Toxoplasma gondii TGGT1_265870A (pantoate-beta-alanine ligase)

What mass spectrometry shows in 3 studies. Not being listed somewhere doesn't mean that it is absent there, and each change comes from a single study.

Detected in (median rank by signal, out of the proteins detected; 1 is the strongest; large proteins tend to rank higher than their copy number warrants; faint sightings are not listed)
tachyzoites [no. 2100 of 4800 (2 studies, 2100 to 2200)]

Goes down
RNA-binding-deficient TgPRO mutant vs wild-type TgPRO, both at ambient 21% oxygen [Toxoplasma gondii tachyzoites (RH dKU80 background) complemented with TgPRO, grown in human fibroblasts and isolated]: 2.1x (n=3)
1% oxygen vs 21% oxygen, in parasites with wild-type TgPRO [Toxoplasma gondii tachyzoites (RH dKU80 background) complemented with TgPRO, grown in human fibroblasts and isolated]: 2.3x (n=3)